**5-Demethylnobiletin**

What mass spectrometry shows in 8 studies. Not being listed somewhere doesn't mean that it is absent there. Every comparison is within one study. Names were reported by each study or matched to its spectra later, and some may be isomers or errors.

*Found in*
leaf (Citrus sinensis); 2 studies
fruit peel (Citrus paradisi); 1 study
budwood (Citrus sinensis); 1 study
orange (Citrus sinensis); 1 study
fruit peel (Citrus x sinensis); 1 study
leaf (Mentha piperita); 1 study
herb salt (food metagenome); 1 study
fermented tea (food metagenome); 1 study